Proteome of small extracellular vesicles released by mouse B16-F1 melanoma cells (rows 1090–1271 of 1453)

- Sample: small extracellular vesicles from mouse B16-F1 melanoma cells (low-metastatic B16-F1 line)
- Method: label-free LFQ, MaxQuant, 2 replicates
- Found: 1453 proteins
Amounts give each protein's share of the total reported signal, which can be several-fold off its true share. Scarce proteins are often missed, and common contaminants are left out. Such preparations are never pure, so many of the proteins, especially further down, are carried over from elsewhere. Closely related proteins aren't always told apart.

- Ncald Neurocalcin-delta; 29 ppm
- Septin11 Septin-11; 29 ppm, annotated in: cytoplasm and cytoskeleton
- Ifngr1 Interferon gamma receptor 1; 29 ppm, annotated in: cell membrane
- Pip4p1 Type 1 phosphatidylinositol 4,5-bisphosphate 4-phosphatase; 29 ppm, annotated in: late endosome membrane and lysosome
- Psmd14 26S proteasome non-ATPase regulatory subunit 14; 29 ppm
- Lgals8 Galectin-8; 29 ppm, annotated in: cytoplasmic vesicle and cytoplasm
- Abi1 Abl interactor 1; 29 ppm, annotated in: cytoplasm and nucleus
- Taok1 Serine/threonine-protein kinase TAO1; 29 ppm, annotated in: cytoplasm
- Pxdn Peroxidasin homolog; 29 ppm, annotated in: secreted and extracellular space
- Myl12b/Myl9 Myosin regulatory light chain 12B; 29 ppm
- Gnao1 Guanine nucleotide-binding protein G(o) subunit alpha; 29 ppm, annotated in: cell membrane and membrane
- Shmt2 Serine hydroxymethyltransferase, mitochondrial; 28 ppm, annotated in: mitochondrion and cytoplasm
- Glod4 Glyoxalase domain-containing protein 4; 28 ppm, annotated in: mitochondrion
- Napg Gamma-soluble NSF attachment protein; 28 ppm, annotated in: membrane and Golgi
- Mfsd6 Major facilitator superfamily domain-containing protein 6; 28 ppm
- Fkbp6 Inactive peptidyl-prolyl cis-trans isomerase FKBP6; 28 ppm, annotated in: cytoplasm and cytosol
- Lgals9 Galectin-9; 28 ppm, annotated in: cytoplasm and nucleus
- Ptbp1 Polypyrimidine tract-binding protein 1; 28 ppm, annotated in: nucleus
- Abce1 ATP-binding cassette sub-family E member 1; 28 ppm, annotated in: cytoplasm and mitochondrion
- Pepd Xaa-Pro dipeptidase; 28 ppm
- Psmd1 26S proteasome non-ATPase regulatory subunit 1; 28 ppm
- Hmgcs1 Hydroxymethylglutaryl-CoA synthase, cytoplasmic; 28 ppm, annotated in: cytoplasm
- Tmem198b Transmembrane protein 198; 28 ppm
- Myh8/Myh1/Myh7/… Myosin-8; 28 ppm, annotated in: cytoplasm and myofibril
- Adamts1 A disintegrin and metalloproteinase with thrombospondin motifs 1; 28 ppm, annotated in: secreted and extracellular space
- Dbnl Drebrin-like protein; 28 ppm, annotated in: cytoplasm and cytoskeleton
- Srebf1 Sterol regulatory element-binding protein 1; 28 ppm, annotated in: endoplasmic reticulum and Golgi
- Boc Brother of CDO; 27 ppm, annotated in: membrane
- Tfg TFG protein; 27 ppm
- Macroh2a1/Macroh2a2 Core histone macro-H2A.1; 27 ppm, annotated in: nucleus and chromosome
- Sypl1 Synaptophysin like 1; 27 ppm
- Incenp Inner centromere protein; 27 ppm, annotated in: chromosome and centromere
- Tmem106c Transmembrane protein 106C; 27 ppm, annotated in: endoplasmic reticulum and membrane
- Chpf Chondroitin sulfate synthase 2; 27 ppm, annotated in: Golgi and cytoplasm
- Src Proto-oncogene tyrosine-protein kinase Src; 27 ppm, annotated in: cell membrane and mitochondrion
- Cpne3 Copine-3; 27 ppm, annotated in: nucleus and cytoplasm
- Anln Anillin; 27 ppm, annotated in: nucleus and cytoplasm
- Actr1a Alpha-centractin; 27 ppm, annotated in: cytoplasm and cytoskeleton
- Abca1 Phospholipid-transporting ATPase ABCA1; 27 ppm, annotated in: cell membrane and endosome
- Tkt Transketolase; 27 ppm
- Pdia6 Protein disulfide-isomerase A6; 27 ppm, annotated in: endoplasmic reticulum and cell membrane
- Mapk1 Mitogen-activated protein kinase 1; 27 ppm, annotated in: cytoplasm and cytoskeleton
- Mpp1 55 kDa erythrocyte membrane protein; 27 ppm, annotated in: cell membrane and cell projection
- Hnrnpa3 Heterogeneous nuclear ribonucleoprotein A3; 27 ppm, annotated in: nucleus
- Ola1 Obg-like ATPase 1; 27 ppm, annotated in: cytoplasm and nucleus
- Psmd13 26S proteasome non-ATPase regulatory subunit 13; 27 ppm
- Aldh1a7 Aldehyde dehydrogenase, cytosolic 1; 26 ppm, annotated in: cytoplasm
- Nbeal2 Neurobeachin-like protein 2; 26 ppm, annotated in: endoplasmic reticulum
- Mfsd14b Hippocampus abundant transcript-like protein 1; 26 ppm, annotated in: membrane
- Cpe Carboxypeptidase E; 26 ppm, annotated in: cytoplasmic vesicle and secretory vesicle
- Kras GTPase KRas; 26 ppm, annotated in: cell membrane and endomembrane system
- Slc44a2 Choline transporter-like protein 2; 26 ppm, annotated in: cell membrane and mitochondrion
- Plpp1 Phospholipid phosphatase 1; 26 ppm, annotated in: cell membrane and apical cell membrane
- Ipo7 Importin-7; 25 ppm, annotated in: cytoplasm and nucleus
- Nagpa N-acetylglucosamine-1-phosphodiester alpha-N-acetylglucosaminidase; 25 ppm, annotated in: Golgi
- Gns N-acetylglucosamine-6-sulfatase; 25 ppm, annotated in: lysosome
- Rab18 Ras-related protein Rab-18; 25 ppm, annotated in: endoplasmic reticulum and Golgi
- Ulk3 Serine/threonine-protein kinase ULK3; 25 ppm, annotated in: cytoplasm
- Cox5a Cytochrome c oxidase subunit 5A, mitochondrial; 25 ppm, annotated in: mitochondrion
- Vdac3 Non-selective voltage-gated ion channel VDAC3; 25 ppm, annotated in: mitochondrion and membrane
- Tgfbi Transforming growth factor-beta-induced protein ig-h3; 25 ppm, annotated in: secreted and extracellular space
- Csnk1d Casein kinase I isoform delta; 25 ppm, annotated in: cytoplasm and nucleus
- Basp1 Brain acid soluble protein 1; 25 ppm, annotated in: cell membrane and cell projection
- Sord Sorbitol dehydrogenase; 25 ppm, annotated in: mitochondrion and cell projection
- Tmed4 Transmembrane emp24 domain-containing protein 4; 25 ppm, annotated in: endoplasmic reticulum
- Sntb2 Beta-2-syntrophin; 25 ppm, annotated in: membrane and cytoplasmic vesicle
- Pol Retrovirus-related Pol polyprotein; 24 ppm
- RTRAF RNA transcription, translation and transport factor protein; 24 ppm, annotated in: nucleus and cytoplasm
- Relt Tumor necrosis factor receptor superfamily member 19L; 24 ppm, annotated in: cell membrane and cytoplasm
- Lta4h Leukotriene A-4 hydrolase; 24 ppm, annotated in: cytoplasm
- St3gal1 CMP-N-acetylneuraminate-beta-galactosamide-alpha-2,3-sialyltransferase 1; 24 ppm, annotated in: Golgi and secreted
- Crkl Crk-like protein; 24 ppm
- Got2 Aspartate aminotransferase, mitochondrial; 24 ppm, annotated in: mitochondrion and cell membrane
- Idh3a Isocitrate dehydrogenase [NAD] subunit alpha, mitochondrial; 24 ppm, annotated in: mitochondrion
- Shc1 SHC-transforming protein 1; 24 ppm, annotated in: cytoplasm and cell junction
- Adam12 Disintegrin and metalloproteinase domain-containing protein 12; 23 ppm, annotated in: membrane
- Snx6 Sorting nexin-6; 23 ppm, annotated in: early endosome membrane and cytoplasmic vesicle
- Yipf6 Protein YIPF6; 23 ppm, annotated in: Golgi
- Ilf2 Interleukin enhancer-binding factor 2; 23 ppm, annotated in: nucleus and nucleolus
- Cemip2 Cell surface hyaluronidase; 23 ppm, annotated in: cell membrane
- Lamb2 Laminin subunit beta-2; 23 ppm, annotated in: secreted and extracellular space
- Uqcrc1 Cytochrome b-c1 complex subunit 1, mitochondrial; 23 ppm, annotated in: mitochondrion
- Psmd6 26S proteasome non-ATPase regulatory subunit 6; 23 ppm
- Cd99l2 CD99 antigen-like protein 2; 23 ppm, annotated in: cell membrane and cell junction
- Tmem192 Transmembrane protein 192; 23 ppm, annotated in: lysosome and late endosome
- Pals2 Protein PALS2; 23 ppm, annotated in: membrane
- Npc2 NPC intracellular cholesterol transporter 2; 23 ppm, annotated in: secreted and endoplasmic reticulum
- Gba1 Lysosomal acid glucosylceramidase; 23 ppm, annotated in: lysosome
- Ppp2r2a Serine/threonine-protein phosphatase 2A 55 kDa regulatory subunit B alpha isoform; 23 ppm
- Mdfi MyoD family inhibitor; 23 ppm, annotated in: nucleus and cytoplasm
- Tmem67 Meckelin; 22 ppm, annotated in: cell membrane and endoplasmic reticulum
- Epb41l5 Band 4.1-like protein 5; 22 ppm, annotated in: cytoplasm and cell junction
- Crim1 Cysteine-rich motor neuron 1 protein; 22 ppm, annotated in: membrane
- Nherf1 Na(+)/H(+) exchange regulatory cofactor NHE-RF1; 22 ppm, annotated in: cytoplasm and apical cell membrane
- FRRS1 Ferric-chelate reductase 1; 22 ppm, annotated in: membrane
- Enpp4 Bis(5'-adenosyl)-triphosphatase enpp4; 22 ppm, annotated in: cell membrane
- Tnip1 TNFAIP3-interacting protein 1; 22 ppm, annotated in: cytoplasm and nucleus
- Slc36a1 Proton-coupled amino acid transporter 1; 22 ppm, annotated in: cell membrane and apical cell membrane
- Mapre1 Microtubule-associated protein RP/EB family member 1; 22 ppm, annotated in: cytoplasm and cytoskeleton
- Anpep Aminopeptidase N; 22 ppm, annotated in: cell membrane
- Enpp5 Ectonucleotide pyrophosphatase/phosphodiesterase family member 5; 22 ppm, annotated in: secreted and membrane
- Rps10 Small ribosomal subunit protein eS10; 22 ppm, annotated in: cytoplasm and nucleus
- Fus RNA-binding protein FUS; 22 ppm, annotated in: nucleus
- Prc1 Protein regulator of cytokinesis 1; 22 ppm, annotated in: nucleus and cytoplasm
- Kpna3 Importin subunit alpha-4; 22 ppm, annotated in: cytoplasm and nucleus
- Eif3f Eukaryotic translation initiation factor 3 subunit F; 22 ppm, annotated in: cytoplasm
- Rps15a Small ribosomal subunit protein uS8; 21 ppm, annotated in: cytoplasm and nucleus
- Wdfy2 WD repeat and FYVE domain-containing protein 2; 21 ppm, annotated in: endosome and early endosome
- Mdfic MyoD family inhibitor domain-containing protein; 21 ppm, annotated in: cytoplasm and secreted
- Itgb5 Integrin beta-5; 21 ppm, annotated in: cell membrane
- Gpr107 Protein GPR107; 21 ppm, annotated in: cell membrane and Golgi
- Abhd17c Alpha/beta hydrolase domain-containing protein 17C; 21 ppm, annotated in: recycling endosome membrane and cell projection
- Casp8ap2 CASP8-associated protein 2; 21 ppm, annotated in: cytoplasm and nucleus
- Eif3l Eukaryotic translation initiation factor 3 subunit L; 21 ppm, annotated in: cytoplasm
- Gstm2/Gstm4 Glutathione S-transferase Mu 2; 21 ppm, annotated in: cytoplasm
- Rpl12 Large ribosomal subunit protein uL11; 21 ppm, annotated in: cytoplasm
- Frs2 Fibroblast growth factor receptor substrate 2; 21 ppm, annotated in: membrane
- Atp5pd ATP synthase peripheral stalk subunit d, mitochondrial; 21 ppm, annotated in: mitochondrion
- Picalm Phosphatidylinositol-binding clathrin assembly protein; 20 ppm, annotated in: cell membrane and membrane
- Abhd17a Alpha/beta hydrolase domain-containing protein 17A; 20 ppm, annotated in: cell membrane and endosome membrane
- Cobll1 Cordon-bleu protein-like 1; 20 ppm
- Cd47 Leukocyte surface antigen CD47; 20 ppm, annotated in: cell membrane
- Dnm2 Dynamin-2; 20 ppm, annotated in: cytoplasm and cytoskeleton
- Ap1b1 AP-1 complex subunit beta-1; 20 ppm, annotated in: cytoplasmic vesicle and clathrin-coated vesicle membrane
- Unc5b Netrin receptor UNC5B; 20 ppm, annotated in: cell membrane and membrane raft
- Slc16a3 Monocarboxylate transporter 4; 20 ppm, annotated in: cell membrane and basolateral cell membrane
- Rps19 Small ribosomal subunit protein eS19; 20 ppm, annotated in: cytoplasm and nucleus
- Ptprf Receptor-type tyrosine-protein phosphatase F; 20 ppm, annotated in: membrane
- Memo1 Protein MEMO1; 20 ppm
- Ubr4 E3 ubiquitin-protein ligase UBR4; 20 ppm, annotated in: cytoplasm and cytoskeleton
- Mgat5 Alpha-1,6-mannosylglycoprotein 6-beta-N-acetylglucosaminyltransferase A; 20 ppm, annotated in: Golgi and perikaryon
- Bpnt1 3'(2'),5'-bisphosphate nucleotidase 1; 20 ppm
- Psmb6 Proteasome subunit beta type-6; 20 ppm, annotated in: cytoplasm and nucleus
- Myo1b Unconventional myosin-Ib; 19 ppm
- Hnrnpf Heterogeneous nuclear ribonucleoprotein F; 19 ppm, annotated in: nucleus and nucleoplasm
- Mob1a/Mob1b MOB kinase activator 1A; 19 ppm
- Csnk1g1 Casein kinase I isoform gamma-1; 19 ppm, annotated in: cytoplasm
- Cnnm2 Metal transporter CNNM2; 19 ppm, annotated in: cell membrane
- Capn6 Calpain-6; 19 ppm, annotated in: cytoplasm and perinuclear region
- Dlst Dihydrolipoyllysine-residue succinyltransferase component of 2-oxoglutarate dehydrogenase complex, mitochondrial; 19 ppm, annotated in: mitochondrion and nucleus
- Eif3b Eukaryotic translation initiation factor 3 subunit B; 19 ppm, annotated in: cytoplasm and stress granule
- Ipo5 Importin-5; 19 ppm, annotated in: cytoplasm and nucleus
- Arhgef39 Rho guanine nucleotide exchange factor 39; 19 ppm, annotated in: cell membrane
- Arfip1 Arfaptin-1; 19 ppm, annotated in: Golgi
- Crip2 Cysteine-rich protein 2; 18 ppm
- Scfd1 Sec1 family domain-containing protein 1; 18 ppm, annotated in: cytoplasm and endoplasmic reticulum
- Sdc2 Syndecan-2; 18 ppm, annotated in: membrane
- Tmed7 Transmembrane emp24 domain-containing protein 7; 18 ppm
- Syngr2 Synaptogyrin-2; 18 ppm, annotated in: cytoplasmic vesicle membrane and cytoplasmic vesicle
- Nus1 Dehydrodolichyl diphosphate synthase complex subunit Nus1; 18 ppm, annotated in: endoplasmic reticulum
- Guf1 Translation factor Guf1, mitochondrial; 18 ppm, annotated in: mitochondrion
- Lrrc57 Leucine-rich repeat-containing protein 57; 18 ppm, annotated in: membrane
- Rars1 Arginine--tRNA ligase, cytoplasmic; 18 ppm, annotated in: cytoplasm and cytosol
- Epb41l4a Band 4.1-like protein 4A; 17 ppm, annotated in: cytoplasm and cytoskeleton
- Usp6nl USP6 N-terminal-like protein; 17 ppm, annotated in: Golgi and cytoplasmic vesicle
- Aco2 Aconitate hydratase, mitochondrial; 17 ppm, annotated in: mitochondrion
- Slc12a9 Solute carrier family 12 member 9; 17 ppm, annotated in: cell membrane and lysosome
- Idh2 Isocitrate dehydrogenase [NADP], mitochondrial; 17 ppm, annotated in: mitochondrion
- Asah2 Neutral ceramidase; 17 ppm, annotated in: cell membrane and membrane raft
- Bag2 BAG family molecular chaperone regulator 2; 17 ppm
- Abhd13 Protein ABHD13; 17 ppm, annotated in: membrane
- Cd320 CD320 antigen; 17 ppm, annotated in: cell membrane
- Psma3 Proteasome subunit alpha type-3; 17 ppm, annotated in: cytoplasm and nucleus
- Cttn Src substrate cortactin; 17 ppm, annotated in: cytoplasm and cytoskeleton
- Bhmt/Bhmt2 Betaine--homocysteine S-methyltransferase 1; 17 ppm, annotated in: cytoplasm and cytosol
- Optn Optineurin; 17 ppm, annotated in: cytoplasm and perinuclear region
- Aaas Aladin; 16 ppm, annotated in: nucleus and nuclear pore complex
- Cln3 Battenin; 16 ppm, annotated in: lysosome and late endosome
- Slc2a6 Solute carrier family 2, facilitated glucose transporter member 6; 16 ppm, annotated in: lysosome
- Sspn Sarcospan; 16 ppm, annotated in: cell membrane and sarcolemma
- Lrrc8c Volume-regulated anion channel subunit LRRC8C; 16 ppm, annotated in: cell membrane and endoplasmic reticulum
- Rpl28 Large ribosomal subunit protein eL28; 16 ppm, annotated in: cytoplasm
- Tulp3 Tubby-related protein 3; 16 ppm, annotated in: nucleus and cell membrane
- Gng10 Guanine nucleotide-binding protein G(I)/G(S)/G(O) subunit gamma-10; 16 ppm, annotated in: cell membrane
- Tardbp TAR DNA-binding protein 43; 16 ppm, annotated in: nucleus and cytoplasm
- Rpl11 Large ribosomal subunit protein uL5; 16 ppm, annotated in: nucleus and nucleolus
- Spryd7 SPRY domain-containing protein 7; 16 ppm
- Abcf2 ATP-binding cassette sub-family F member 2; 16 ppm
- Cpne2 Copine-2; 16 ppm, annotated in: cytoplasm and nucleus
- Rragc/Rragd Ras-related GTP-binding protein C; 16 ppm, annotated in: cytoplasm and nucleus
- Snrpd3 Small nuclear ribonucleoprotein Sm D3; 16 ppm, annotated in: cytoplasm and cytosol
- Dhdds Dehydrodolichyl diphosphate synthase complex subunit Dhdds; 16 ppm, annotated in: endoplasmic reticulum